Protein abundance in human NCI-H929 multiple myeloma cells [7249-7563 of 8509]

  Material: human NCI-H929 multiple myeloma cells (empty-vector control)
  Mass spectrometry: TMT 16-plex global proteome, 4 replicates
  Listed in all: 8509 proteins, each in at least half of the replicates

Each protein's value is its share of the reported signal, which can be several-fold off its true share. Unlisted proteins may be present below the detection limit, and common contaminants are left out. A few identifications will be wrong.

{"rank": 7249, "gene_name": "S100A13", "accession": "Q99584", "share (ppm)": 12}
{"rank": 7250, "gene_name": "AIM2", "accession": "O14862", "share (ppm)": 12}
{"rank": 7251, "gene_name": "DBF4", "accession": "Q9UBU7", "share (ppm)": 12}
{"rank": 7252, "gene_name": "BCLAF3", "accession": "A2AJT9", "share (ppm)": 12}
{"rank": 7253, "gene_name": "POLR1H", "accession": "Q9P1U0", "share (ppm)": 12}
{"rank": 7254, "gene_name": "NFYB", "accession": "P25208", "share (ppm)": 12}
{"rank": 7255, "gene_name": "SETD6", "accession": "Q8TBK2", "share (ppm)": 12}
{"rank": 7256, "gene_name": "C2orf42", "accession": "Q9NWW7", "share (ppm)": 12}
{"rank": 7257, "gene_name": "CLK2", "accession": "P49760", "share (ppm)": 12}
{"rank": 7258, "gene_name": "ZFAND3", "accession": "Q9H8U3", "share (ppm)": 12}
{"rank": 7259, "gene_name": "DDX43", "accession": "Q9NXZ2", "share (ppm)": 12}
{"rank": 7260, "gene_name": "LSM5", "accession": "Q9Y4Y9", "share (ppm)": 12}
{"rank": 7261, "gene_name": "SETD5", "accession": "Q9C0A6", "share (ppm)": 12}
{"rank": 7262, "gene_name": "SLC39A11", "accession": "Q8N1S5", "share (ppm)": 12}
{"rank": 7263, "gene_name": "FBXO44", "accession": "Q9H4M3", "share (ppm)": 12}
{"rank": 7264, "gene_name": "COMMD7", "accession": "Q86VX2", "share (ppm)": 12}
{"rank": 7265, "gene_name": "AP1S2", "accession": "P56377", "share (ppm)": 12}
{"rank": 7266, "gene_name": "HSP90AA4P", "accession": "Q58FG1", "share (ppm)": 12}
{"rank": 7267, "gene_name": "UPP1", "accession": "Q16831", "share (ppm)": 12}
{"rank": 7268, "gene_name": "UBE2D3", "accession": "P61077", "share (ppm)": 12}
{"rank": 7269, "gene_name": "APOBEC3C", "accession": "Q9NRW3", "share (ppm)": 12}
{"rank": 7270, "gene_name": "ATP23", "accession": "Q9Y6H3", "share (ppm)": 12}
{"rank": 7271, "gene_name": "GFOD1", "accession": "Q9NXC2", "share (ppm)": 12}
{"rank": 7272, "gene_name": "TFCP2", "accession": "Q12800", "share (ppm)": 12}
{"rank": 7273, "gene_name": "TRIM13", "accession": "O60858", "share (ppm)": 12}
{"rank": 7274, "gene_name": "VGLL4", "accession": "Q14135", "share (ppm)": 12}
{"rank": 7275, "gene_name": "ADISSP", "accession": "Q9GZN8", "share (ppm)": 12}
{"rank": 7276, "gene_name": "CCDC71", "accession": "Q8IV32", "share (ppm)": 12}
{"rank": 7277, "gene_name": "CAV1", "accession": "Q03135", "share (ppm)": 12}
{"rank": 7278, "gene_name": "SOS2", "accession": "Q07890", "share (ppm)": 12}
{"rank": 7279, "gene_name": "PEF1", "accession": "Q9UBV8", "share (ppm)": 12}
{"rank": 7280, "gene_name": "MAGEA10", "accession": "P43363", "share (ppm)": 11}
{"rank": 7281, "gene_name": "CNOT8", "accession": "Q9UFF9", "share (ppm)": 11}
{"rank": 7282, "gene_name": "SCAI", "accession": "Q8N9R8", "share (ppm)": 11}
{"rank": 7283, "gene_name": "IMPA2", "accession": "O14732", "share (ppm)": 11}
{"rank": 7284, "gene_name": "MASP1", "accession": "P48740", "share (ppm)": 11}
{"rank": 7285, "gene_name": "CSNK1G1", "accession": "Q9HCP0", "share (ppm)": 11}
{"rank": 7286, "gene_name": "BTBD10", "accession": "Q9BSF8", "share (ppm)": 11}
{"rank": 7287, "gene_name": "DPH3", "accession": "Q96FX2", "share (ppm)": 11}
{"rank": 7288, "gene_name": "LDHD", "accession": "Q86WU2", "share (ppm)": 11}
{"rank": 7289, "gene_name": "APLF", "accession": "Q8IW19", "share (ppm)": 11}
{"rank": 7290, "gene_name": "MVB12B", "accession": "Q9H7P6", "share (ppm)": 11}
{"rank": 7291, "gene_name": "SKP2", "accession": "Q13309", "share (ppm)": 11}
{"rank": 7292, "gene_name": "GPR107", "accession": "Q5VW38", "share (ppm)": 11}
{"rank": 7293, "gene_name": "LRRC8C", "accession": "Q8TDW0", "share (ppm)": 11}
{"rank": 7294, "gene_name": "TMEM39A", "accession": "Q9NV64", "share (ppm)": 11}
{"rank": 7295, "gene_name": "ERG28", "accession": "Q9UKR5", "share (ppm)": 11}
{"rank": 7296, "gene_name": "TXNDC16", "accession": "Q9P2K2", "share (ppm)": 11}
{"rank": 7297, "gene_name": "SMPDL3A", "accession": "Q92484", "share (ppm)": 11}
{"rank": 7298, "gene_name": "MKRN4P", "accession": "Q13434", "share (ppm)": 11}
{"rank": 7299, "gene_name": "SLC25A16", "accession": "P16260", "share (ppm)": 11}
{"rank": 7300, "gene_name": "MTURN", "accession": "Q8N3F0", "share (ppm)": 11}
{"rank": 7301, "gene_name": "PTBP2", "accession": "Q9UKA9", "share (ppm)": 11}
{"rank": 7302, "gene_name": "IFNGR1", "accession": "P15260", "share (ppm)": 11}
{"rank": 7303, "gene_name": "ZNF557", "accession": "Q8N988", "share (ppm)": 11}
{"rank": 7304, "gene_name": "SFT2D3", "accession": "Q587I9", "share (ppm)": 11}
{"rank": 7305, "gene_name": "CDIP1", "accession": "Q9H305", "share (ppm)": 11}
{"rank": 7306, "gene_name": "KIAA0232", "accession": "Q92628", "share (ppm)": 11}
{"rank": 7307, "gene_name": "TRAPPC6A", "accession": "O75865", "share (ppm)": 11}
{"rank": 7308, "gene_name": "FMN1", "accession": "Q68DA7", "share (ppm)": 11}
{"rank": 7309, "gene_name": "TMOD2", "accession": "Q9NZR1", "share (ppm)": 11}
{"rank": 7310, "gene_name": "APOBEC3F", "accession": "Q8IUX4", "share (ppm)": 11}
{"rank": 7311, "gene_name": "PRDM11", "accession": "Q9NQV5", "share (ppm)": 11}
{"rank": 7312, "gene_name": "GULP1", "accession": "Q9UBP9", "share (ppm)": 11}
{"rank": 7313, "gene_name": "GSTT1", "accession": "P30711", "share (ppm)": 11}
{"rank": 7314, "gene_name": "BRI3BP", "accession": "Q8WY22", "share (ppm)": 11}
{"rank": 7315, "gene_name": "RSPRY1", "accession": "Q96DX4", "share (ppm)": 11}
{"rank": 7316, "gene_name": "RNPEPL1", "accession": "Q9HAU8", "share (ppm)": 11}
{"rank": 7317, "gene_name": "LYRM2", "accession": "Q9NU23", "share (ppm)": 11}
{"rank": 7318, "gene_name": "OLFML3", "accession": "Q9NRN5", "share (ppm)": 11}
{"rank": 7319, "gene_name": "TTC12", "accession": "Q9H892", "share (ppm)": 11}
{"rank": 7320, "gene_name": "PCGF1", "accession": "Q9BSM1", "share (ppm)": 11}
{"rank": 7321, "gene_name": "ZNF174", "accession": "Q15697", "share (ppm)": 11}
{"rank": 7322, "gene_name": "H0YC42", "accession": "H0YC42", "share (ppm)": 11}
{"rank": 7323, "gene_name": "SYPL1", "accession": "Q16563", "share (ppm)": 11}
{"rank": 7324, "gene_name": "SS18L2", "accession": "Q9UHA2", "share (ppm)": 11}
{"rank": 7325, "gene_name": "NDUFB1", "accession": "O75438", "share (ppm)": 11}
{"rank": 7326, "gene_name": "RBM38/RBM24", "accession": "Q9H0Z9", "share (ppm)": 11}
{"rank": 7327, "gene_name": "GATD1", "accession": "Q8NB37", "share (ppm)": 11}
{"rank": 7328, "gene_name": "RAB12", "accession": "Q6IQ22", "share (ppm)": 11}
{"rank": 7329, "gene_name": "THAP1", "accession": "Q9NVV9", "share (ppm)": 11}
{"rank": 7330, "gene_name": "MAGEA12", "accession": "P43365", "share (ppm)": 11}
{"rank": 7331, "gene_name": "WDCP", "accession": "Q9H6R7", "share (ppm)": 11}
{"rank": 7332, "gene_name": "DAPK1", "accession": "P53355", "share (ppm)": 11}
{"rank": 7333, "gene_name": "ZER1", "accession": "Q7Z7L7", "share (ppm)": 11}
{"rank": 7334, "gene_name": "STX2", "accession": "P32856", "share (ppm)": 11}
{"rank": 7335, "gene_name": "RHOB", "accession": "P62745", "share (ppm)": 11}
{"rank": 7336, "gene_name": "FOXP4", "accession": "Q8IVH2", "share (ppm)": 11}
{"rank": 7337, "gene_name": "ORMDL2", "accession": "Q53FV1", "share (ppm)": 11}
{"rank": 7338, "gene_name": "UHMK1", "accession": "Q8TAS1", "share (ppm)": 11}
{"rank": 7339, "gene_name": "HBP1", "accession": "O60381", "share (ppm)": 11}
{"rank": 7340, "gene_name": "IFIT1", "accession": "P09914", "share (ppm)": 11}
{"rank": 7341, "gene_name": "C9orf85", "accession": "Q96MD7", "share (ppm)": 11}
{"rank": 7342, "gene_name": "TRAK1", "accession": "Q9UPV9", "share (ppm)": 11}
{"rank": 7343, "gene_name": "PPIC", "accession": "P45877", "share (ppm)": 11}
{"rank": 7344, "gene_name": "COX10", "accession": "Q12887", "share (ppm)": 11}
{"rank": 7345, "gene_name": "MAD2L1BP", "accession": "Q15013", "share (ppm)": 11}
{"rank": 7346, "gene_name": "UQCC6", "accession": "Q69YU5", "share (ppm)": 11}
{"rank": 7347, "gene_name": "CERK", "accession": "Q8TCT0", "share (ppm)": 11}
{"rank": 7348, "gene_name": "MAPK12", "accession": "P53778", "share (ppm)": 11}
{"rank": 7349, "gene_name": "TNIK", "accession": "Q9UKE5", "share (ppm)": 11}
{"rank": 7350, "gene_name": "CD40", "accession": "P25942", "share (ppm)": 11}
{"rank": 7351, "gene_name": "CERCAM", "accession": "Q5T4B2", "share (ppm)": 11}
{"rank": 7352, "gene_name": "SLC25A45", "accession": "Q8N413", "share (ppm)": 11}
{"rank": 7353, "gene_name": "THBS3", "accession": "P49746", "share (ppm)": 11}
{"rank": 7354, "gene_name": "FAM219B", "accession": "Q5XKK7", "share (ppm)": 11}
{"rank": 7355, "gene_name": "F13A1", "accession": "P00488", "share (ppm)": 11}
{"rank": 7356, "gene_name": "NMNAT1", "accession": "Q9HAN9", "share (ppm)": 11}
{"rank": 7357, "gene_name": "RRAGA", "accession": "Q7L523", "share (ppm)": 11}
{"rank": 7358, "gene_name": "CSGALNACT2", "accession": "Q8N6G5", "share (ppm)": 11}
{"rank": 7359, "gene_name": "YDJC", "accession": "A8MPS7", "share (ppm)": 11}
{"rank": 7360, "gene_name": "ARPIN/AP3S2", "accession": "Q7Z6K5", "share (ppm)": 11}
{"rank": 7361, "gene_name": "OTULINL", "accession": "Q9NUU6", "share (ppm)": 11}
{"rank": 7362, "gene_name": "ITGB1BP1", "accession": "O14713", "share (ppm)": 11}
{"rank": 7363, "gene_name": "MKNK2", "accession": "Q9HBH9", "share (ppm)": 11}
{"rank": 7364, "gene_name": "MGST1", "accession": "P10620", "share (ppm)": 11}
{"rank": 7365, "gene_name": "FAM241B", "accession": "Q96D05", "share (ppm)": 11}
{"rank": 7366, "gene_name": "POLQ", "accession": "O75417", "share (ppm)": 11}
{"rank": 7367, "gene_name": "ANO5", "accession": "Q75V66", "share (ppm)": 11}
{"rank": 7368, "gene_name": "AEBP2", "accession": "Q6ZN18", "share (ppm)": 11}
{"rank": 7369, "gene_name": "ZNF317", "accession": "Q96PQ6", "share (ppm)": 11}
{"rank": 7370, "gene_name": "FAM3A", "accession": "P98173", "share (ppm)": 11}
{"rank": 7371, "gene_name": "PYURF", "accession": "Q96I23", "share (ppm)": 11}
{"rank": 7372, "gene_name": "STIL", "accession": "Q15468", "share (ppm)": 11}
{"rank": 7373, "gene_name": "TMEM154", "accession": "Q6P9G4", "share (ppm)": 11}
{"rank": 7374, "gene_name": "ZNF783", "accession": "Q6ZMS7", "share (ppm)": 11}
{"rank": 7375, "gene_name": "ELP5", "accession": "Q8TE02", "share (ppm)": 11}
{"rank": 7376, "gene_name": "ZWINT", "accession": "O95229", "share (ppm)": 11}
{"rank": 7377, "gene_name": "ZNF445", "accession": "P59923", "share (ppm)": 11}
{"rank": 7378, "gene_name": "ZNF136", "accession": "P52737", "share (ppm)": 11}
{"rank": 7379, "gene_name": "EIF2AK1", "accession": "Q9BQI3", "share (ppm)": 11}
{"rank": 7380, "gene_name": "LRRC58", "accession": "Q96CX6", "share (ppm)": 11}
{"rank": 7381, "gene_name": "RAPGEF5", "accession": "A0A590UJR0", "share (ppm)": 11}
{"rank": 7382, "gene_name": "C16orf87", "accession": "Q6PH81", "share (ppm)": 11}
{"rank": 7383, "gene_name": "THAP3", "accession": "Q8WTV1", "share (ppm)": 11}
{"rank": 7384, "gene_name": "CTDSP1", "accession": "Q9GZU7", "share (ppm)": 11}
{"rank": 7385, "gene_name": "BTN2A2", "accession": "Q8WVV5", "share (ppm)": 11}
{"rank": 7386, "gene_name": "XRCC3", "accession": "O43542", "share (ppm)": 11}
{"rank": 7387, "gene_name": "BCAT1", "accession": "P54687", "share (ppm)": 10}
{"rank": 7388, "gene_name": "LAIR1", "accession": "Q6GTX8", "share (ppm)": 10}
{"rank": 7389, "gene_name": "TNFRSF8", "accession": "P28908", "share (ppm)": 10}
{"rank": 7390, "gene_name": "RPL39P5/RPL39", "accession": "Q59GN2", "share (ppm)": 10}
{"rank": 7391, "gene_name": "CECR2", "accession": "Q9BXF3", "share (ppm)": 10}
{"rank": 7392, "gene_name": "PEX10", "accession": "O60683", "share (ppm)": 10}
{"rank": 7393, "gene_name": "ARHGAP32", "accession": "A7KAX9", "share (ppm)": 10}
{"rank": 7394, "gene_name": "TESK2", "accession": "Q96S53", "share (ppm)": 10}
{"rank": 7395, "gene_name": "FADD", "accession": "Q13158", "share (ppm)": 10}
{"rank": 7396, "gene_name": "TUBE1", "accession": "Q9UJT0", "share (ppm)": 10}
{"rank": 7397, "gene_name": "MAF", "accession": "O75444", "share (ppm)": 10}
{"rank": 7398, "gene_name": "DUSP4", "accession": "Q13115", "share (ppm)": 10}
{"rank": 7399, "gene_name": "ST6GALNAC4", "accession": "Q9H4F1", "share (ppm)": 10}
{"rank": 7400, "gene_name": "RNF7", "accession": "Q9UBF6", "share (ppm)": 10}
{"rank": 7401, "gene_name": "IER3IP1", "accession": "Q9Y5U9", "share (ppm)": 10}
{"rank": 7402, "gene_name": "AHDC1", "accession": "Q5TGY3", "share (ppm)": 10}
{"rank": 7403, "gene_name": "IFT81", "accession": "Q8WYA0", "share (ppm)": 10}
{"rank": 7404, "gene_name": "DES", "accession": "P17661", "share (ppm)": 10}
{"rank": 7405, "gene_name": "MRPS17", "accession": "Q9Y2R5", "share (ppm)": 10}
{"rank": 7406, "gene_name": "SLC25A17", "accession": "O43808", "share (ppm)": 10}
{"rank": 7407, "gene_name": "PDSS1", "accession": "Q5T2R2", "share (ppm)": 10}
{"rank": 7408, "gene_name": "PLXDC2", "accession": "Q6UX71", "share (ppm)": 10}
{"rank": 7409, "gene_name": "AXIN1", "accession": "O15169", "share (ppm)": 10}
{"rank": 7410, "gene_name": "RRAGD", "accession": "Q9NQL2", "share (ppm)": 10}
{"rank": 7411, "gene_name": "GPAM", "accession": "Q9HCL2", "share (ppm)": 10}
{"rank": 7412, "gene_name": "VKORC1", "accession": "Q9BQB6", "share (ppm)": 10}
{"rank": 7413, "gene_name": "MMP16", "accession": "P51512", "share (ppm)": 10}
{"rank": 7414, "gene_name": "SIX5", "accession": "Q8N196", "share (ppm)": 10}
{"rank": 7415, "gene_name": "KLHL20", "accession": "Q9Y2M5", "share (ppm)": 10}
{"rank": 7416, "gene_name": "CSRNP2", "accession": "Q9H175", "share (ppm)": 10}
{"rank": 7417, "gene_name": "GSTA3", "accession": "Q16772", "share (ppm)": 10}
{"rank": 7418, "gene_name": "GCA", "accession": "P28676", "share (ppm)": 10}
{"rank": 7419, "gene_name": "ZDHHC14", "accession": "Q8IZN3", "share (ppm)": 10}
{"rank": 7420, "gene_name": "POLM", "accession": "Q9NP87", "share (ppm)": 10}
{"rank": 7421, "gene_name": "EMP3", "accession": "P54852", "share (ppm)": 10}
{"rank": 7422, "gene_name": "TRERF1", "accession": "Q96PN7", "share (ppm)": 10}
{"rank": 7423, "gene_name": "TUBG2", "accession": "Q9NRH3", "share (ppm)": 10}
{"rank": 7424, "gene_name": "ACAP3", "accession": "Q96P50", "share (ppm)": 10}
{"rank": 7425, "gene_name": "POC1A", "accession": "Q8NBT0", "share (ppm)": 10}
{"rank": 7426, "gene_name": "NDUFB4", "accession": "O95168", "share (ppm)": 10}
{"rank": 7427, "gene_name": "SYBU", "accession": "Q9NX95", "share (ppm)": 10}
{"rank": 7428, "gene_name": "IDNK", "accession": "Q5T6J7", "share (ppm)": 10}
{"rank": 7429, "gene_name": "ZNF219", "accession": "Q9P2Y4", "share (ppm)": 10}
{"rank": 7430, "gene_name": "PPP1R13B", "accession": "Q96KQ4", "share (ppm)": 10}
{"rank": 7431, "gene_name": "PRKAR1B", "accession": "P31321", "share (ppm)": 10}
{"rank": 7432, "gene_name": "SNRPD1", "accession": "P62314", "share (ppm)": 10}
{"rank": 7433, "gene_name": "HGSNAT", "accession": "Q68CP4", "share (ppm)": 10}
{"rank": 7434, "gene_name": "MFSD5", "accession": "Q6N075", "share (ppm)": 10}
{"rank": 7435, "gene_name": "STARD10", "accession": "Q9Y365", "share (ppm)": 10}
{"rank": 7436, "gene_name": "AFAP1", "accession": "Q8N556", "share (ppm)": 10}
{"rank": 7437, "gene_name": "TPRN", "accession": "Q4KMQ1", "share (ppm)": 10}
{"rank": 7438, "gene_name": "GNB2L1", "accession": "D6RF23", "share (ppm)": 10}
{"rank": 7439, "gene_name": "LRRC75A", "accession": "Q8NAA5", "share (ppm)": 10}
{"rank": 7440, "gene_name": "COPRS", "accession": "Q9NQ92", "share (ppm)": 10}
{"rank": 7441, "gene_name": "FCMR", "accession": "O60667", "share (ppm)": 10}
{"rank": 7442, "gene_name": "LINS1", "accession": "Q8NG48", "share (ppm)": 10}
{"rank": 7443, "gene_name": "CDC25C", "accession": "P30307", "share (ppm)": 10}
{"rank": 7444, "gene_name": "FHIP2B", "accession": "Q86V87", "share (ppm)": 10}
{"rank": 7445, "gene_name": "DPF1", "accession": "Q92782", "share (ppm)": 10}
{"rank": 7446, "gene_name": "FAM53B", "accession": "Q14153", "share (ppm)": 10}
{"rank": 7447, "gene_name": "SCOC", "accession": "Q9UIL1", "share (ppm)": 10}
{"rank": 7448, "gene_name": "TSPAN4", "accession": "O14817", "share (ppm)": 9.9}
{"rank": 7449, "gene_name": "SETD9", "accession": "Q8NE22", "share (ppm)": 9.9}
{"rank": 7450, "gene_name": "ZNF827", "accession": "Q17R98", "share (ppm)": 9.9}
{"rank": 7451, "gene_name": "COL1A1", "accession": "P02452", "share (ppm)": 9.9}
{"rank": 7452, "gene_name": "IGFBP7", "accession": "Q16270", "share (ppm)": 9.9}
{"rank": 7453, "gene_name": "CCR1", "accession": "P32246", "share (ppm)": 9.9}
{"rank": 7454, "gene_name": "SLIT1", "accession": "O75093", "share (ppm)": 9.9}
{"rank": 7455, "gene_name": "ROMO1", "accession": "P60602", "share (ppm)": 9.9}
{"rank": 7456, "gene_name": "CPQ", "accession": "Q9Y646", "share (ppm)": 9.9}
{"rank": 7457, "gene_name": "PTP4A1", "accession": "Q93096", "share (ppm)": 9.9}
{"rank": 7458, "gene_name": "RPS6KC1", "accession": "Q96S38", "share (ppm)": 9.9}
{"rank": 7459, "gene_name": "LTBP3", "accession": "Q9NS15", "share (ppm)": 9.9}
{"rank": 7460, "gene_name": "CD28", "accession": "P10747", "share (ppm)": 9.9}
{"rank": 7461, "gene_name": "MRPL57", "accession": "Q9BQC6", "share (ppm)": 9.9}
{"rank": 7462, "gene_name": "ZNF564", "accession": "Q8TBZ8", "share (ppm)": 9.8}
{"rank": 7463, "gene_name": "ERCC8", "accession": "Q13216", "share (ppm)": 9.8}
{"rank": 7464, "gene_name": "ASNSD1", "accession": "Q9NWL6", "share (ppm)": 9.8}
{"rank": 7465, "gene_name": "TAF5L", "accession": "O75529", "share (ppm)": 9.8}
{"rank": 7466, "gene_name": "RMI2", "accession": "Q96E14", "share (ppm)": 9.8}
{"rank": 7467, "gene_name": "EDNRB", "accession": "P24530", "share (ppm)": 9.8}
{"rank": 7468, "gene_name": "DMBT1", "accession": "Q9UGM3", "share (ppm)": 9.8}
{"rank": 7469, "gene_name": "NIPA2", "accession": "Q8N8Q9", "share (ppm)": 9.7}
{"rank": 7470, "gene_name": "TMEM19", "accession": "Q96HH6", "share (ppm)": 9.7}
{"rank": 7471, "gene_name": "CRCP", "accession": "O75575", "share (ppm)": 9.7}
{"rank": 7472, "gene_name": "CLN8", "accession": "Q9UBY8", "share (ppm)": 9.7}
{"rank": 7473, "gene_name": "MRPS21", "accession": "P82921", "share (ppm)": 9.7}
{"rank": 7474, "gene_name": "CCDC69", "accession": "A6NI79", "share (ppm)": 9.7}
{"rank": 7475, "gene_name": "LRATD2", "accession": "Q96KN1", "share (ppm)": 9.7}
{"rank": 7476, "gene_name": "IGSF3", "accession": "O75054", "share (ppm)": 9.7}
{"rank": 7477, "gene_name": "CCDC102A", "accession": "Q96A19", "share (ppm)": 9.7}
{"rank": 7478, "gene_name": "MRPL14", "accession": "Q6P1L8", "share (ppm)": 9.7}
{"rank": 7479, "gene_name": "PEX2", "accession": "P28328", "share (ppm)": 9.7}
{"rank": 7480, "gene_name": "TDG", "accession": "Q13569", "share (ppm)": 9.7}
{"rank": 7481, "gene_name": "ITGB8", "accession": "P26012", "share (ppm)": 9.7}
{"rank": 7482, "gene_name": "TSEN15", "accession": "Q8WW01", "share (ppm)": 9.7}
{"rank": 7483, "gene_name": "CEP83", "accession": "Q9Y592", "share (ppm)": 9.7}
{"rank": 7484, "gene_name": "BHLHE40", "accession": "O14503", "share (ppm)": 9.7}
{"rank": 7485, "gene_name": "FAN1", "accession": "Q9Y2M0", "share (ppm)": 9.7}
{"rank": 7486, "gene_name": "LRIG2", "accession": "O94898", "share (ppm)": 9.7}
{"rank": 7487, "gene_name": "TRAPPC14", "accession": "Q8WVR3", "share (ppm)": 9.6}
{"rank": 7488, "gene_name": "YAP1", "accession": "P46937", "share (ppm)": 9.6}
{"rank": 7489, "gene_name": "CRY1", "accession": "Q16526", "share (ppm)": 9.6}
{"rank": 7490, "gene_name": "EPCAM", "accession": "P16422", "share (ppm)": 9.6}
{"rank": 7491, "gene_name": "PECAM1", "accession": "P16284", "share (ppm)": 9.6}
{"rank": 7492, "gene_name": "CENPM", "accession": "Q9NSP4", "share (ppm)": 9.6}
{"rank": 7493, "gene_name": "METTL25", "accession": "Q8N6Q8", "share (ppm)": 9.6}
{"rank": 7494, "gene_name": "LMBR1", "accession": "Q8WVP7", "share (ppm)": 9.6}
{"rank": 7495, "gene_name": "TICRR", "accession": "Q7Z2Z1", "share (ppm)": 9.6}
{"rank": 7496, "gene_name": "ZRSR2P1", "accession": "Q15695", "share (ppm)": 9.6}
{"rank": 7497, "gene_name": "TICAM1", "accession": "Q8IUC6", "share (ppm)": 9.6}
{"rank": 7498, "gene_name": "NEDD8", "accession": "Q15843", "share (ppm)": 9.5}
{"rank": 7499, "gene_name": "CD58", "accession": "P19256", "share (ppm)": 9.5}
{"rank": 7500, "gene_name": "PROSER3", "accession": "A0A2R8Y8D9", "share (ppm)": 9.5}
{"rank": 7501, "gene_name": "BAG4", "accession": "O95429", "share (ppm)": 9.5}
{"rank": 7502, "gene_name": "GFOD2", "accession": "Q3B7J2", "share (ppm)": 9.5}
{"rank": 7503, "gene_name": "FBXO46", "accession": "Q6PJ61", "share (ppm)": 9.5}
{"rank": 7504, "gene_name": "ZNF664", "accession": "Q8N3J9", "share (ppm)": 9.5}
{"rank": 7505, "gene_name": "ICMT", "accession": "O60725", "share (ppm)": 9.5}
{"rank": 7506, "gene_name": "RTN1", "accession": "Q16799", "share (ppm)": 9.5}
{"rank": 7507, "gene_name": "SELENOM", "accession": "Q8WWX9", "share (ppm)": 9.5}
{"rank": 7508, "gene_name": "CRYBB1", "accession": "P53674", "share (ppm)": 9.5}
{"rank": 7509, "gene_name": "CD6", "accession": "P30203", "share (ppm)": 9.4}
{"rank": 7510, "gene_name": "PXMP4", "accession": "Q9Y6I8", "share (ppm)": 9.4}
{"rank": 7511, "gene_name": "TRAF3IP1", "accession": "Q8TDR0", "share (ppm)": 9.4}
{"rank": 7512, "gene_name": "GLUL", "accession": "P15104", "share (ppm)": 9.4}
{"rank": 7513, "gene_name": "FMC1/LUC7L2", "accession": "Q96HJ9", "share (ppm)": 9.4}
{"rank": 7514, "gene_name": "FRRS1", "accession": "Q6ZNA5", "share (ppm)": 9.4}
{"rank": 7515, "gene_name": "EIF4EBP2", "accession": "Q13542", "share (ppm)": 9.4}
{"rank": 7516, "gene_name": "NECTIN3", "accession": "Q9NQS3", "share (ppm)": 9.4}
{"rank": 7517, "gene_name": "SCD5", "accession": "Q86SK9", "share (ppm)": 9.4}
{"rank": 7518, "gene_name": "NOP10", "accession": "Q9NPE3", "share (ppm)": 9.4}
{"rank": 7519, "gene_name": "TIMP1", "accession": "P01033", "share (ppm)": 9.4}
{"rank": 7520, "gene_name": "E4F1", "accession": "Q66K89", "share (ppm)": 9.4}
{"rank": 7521, "gene_name": "PWWP2B", "accession": "Q6NUJ5", "share (ppm)": 9.3}
{"rank": 7522, "gene_name": "YBEY", "accession": "P58557", "share (ppm)": 9.3}
{"rank": 7523, "gene_name": "NRBP2", "accession": "Q9NSY0", "share (ppm)": 9.3}
{"rank": 7524, "gene_name": "WASL", "accession": "O00401", "share (ppm)": 9.3}
{"rank": 7525, "gene_name": "PPP1R37", "accession": "O75864", "share (ppm)": 9.3}
{"rank": 7526, "gene_name": "ZNF688", "accession": "P0C7X2", "share (ppm)": 9.3}
{"rank": 7527, "gene_name": "FAM117B", "accession": "Q6P1L5", "share (ppm)": 9.3}
{"rank": 7528, "gene_name": "ENTR1", "accession": "Q96C92", "share (ppm)": 9.3}
{"rank": 7529, "gene_name": "MCM8", "accession": "Q9UJA3", "share (ppm)": 9.3}
{"rank": 7530, "gene_name": "ZNF696", "accession": "Q9H7X3", "share (ppm)": 9.3}
{"rank": 7531, "gene_name": "TNFRSF10D", "accession": "Q9UBN6", "share (ppm)": 9.3}
{"rank": 7532, "gene_name": "ATXN7L3", "accession": "Q14CW9", "share (ppm)": 9.2}
{"rank": 7533, "gene_name": "MAP9", "accession": "Q49MG5", "share (ppm)": 9.2}
{"rank": 7534, "gene_name": "ZBTB43", "accession": "O43298", "share (ppm)": 9.2}
{"rank": 7535, "gene_name": "SCN9A", "accession": "Q15858", "share (ppm)": 9.2}
{"rank": 7536, "gene_name": "MYPOP", "accession": "Q86VE0", "share (ppm)": 9.2}
{"rank": 7537, "gene_name": "FBXW5", "accession": "Q969U6", "share (ppm)": 9.2}
{"rank": 7538, "gene_name": "FBXW2", "accession": "Q9UKT8", "share (ppm)": 9.2}
{"rank": 7539, "gene_name": "TENT5C", "accession": "Q5VWP2", "share (ppm)": 9.2}
{"rank": 7540, "gene_name": "CIAO2B", "accession": "Q9Y3D0", "share (ppm)": 9.2}
{"rank": 7541, "gene_name": "DHDDS", "accession": "Q86SQ9", "share (ppm)": 9.2}
{"rank": 7542, "gene_name": "SPRYD3", "accession": "Q8NCJ5", "share (ppm)": 9.2}
{"rank": 7543, "gene_name": "BCL3", "accession": "P20749", "share (ppm)": 9.2}
{"rank": 7544, "gene_name": "TPD52L1", "accession": "Q16890", "share (ppm)": 9.2}
{"rank": 7545, "gene_name": "MTHFD2L", "accession": "Q9H903", "share (ppm)": 9.2}
{"rank": 7546, "gene_name": "TREX1", "accession": "Q9NSU2", "share (ppm)": 9.2}
{"rank": 7547, "gene_name": "CCR10", "accession": "P46092", "share (ppm)": 9.2}
{"rank": 7548, "gene_name": "DMWD", "accession": "Q09019", "share (ppm)": 9.1}
{"rank": 7549, "gene_name": "MAFG", "accession": "O15525", "share (ppm)": 9.1}
{"rank": 7550, "gene_name": "ZNF107", "accession": "Q9UII5", "share (ppm)": 9.1}
{"rank": 7551, "gene_name": "BCDIN3D", "accession": "Q7Z5W3", "share (ppm)": 9.1}
{"rank": 7552, "gene_name": "RGL1", "accession": "Q9NZL6", "share (ppm)": 9.1}
{"rank": 7553, "gene_name": "SNRNP35", "accession": "Q16560", "share (ppm)": 9.1}
{"rank": 7554, "gene_name": "ADGRE2", "accession": "Q9UHX3", "share (ppm)": 9.1}
{"rank": 7555, "gene_name": "GRIP1", "accession": "Q9Y3R0", "share (ppm)": 9.1}
{"rank": 7556, "gene_name": "YPEL5", "accession": "P62699", "share (ppm)": 9.1}
{"rank": 7557, "gene_name": "KPTN", "accession": "Q9Y664", "share (ppm)": 9.1}
{"rank": 7558, "gene_name": "B3GNT2", "accession": "Q9NY97", "share (ppm)": 9}
{"rank": 7559, "gene_name": "KIAA1586", "accession": "Q9HCI6", "share (ppm)": 9}
{"rank": 7560, "gene_name": "PHAF1", "accession": "Q9BSU1", "share (ppm)": 9}
{"rank": 7561, "gene_name": "CHRNA5", "accession": "P30532", "share (ppm)": 9}
{"rank": 7562, "gene_name": "C2orf76", "accession": "Q3KRA6", "share (ppm)": 9}
{"rank": 7563, "gene_name": "ZDHHC18", "accession": "Q9NUE0", "share (ppm)": 9}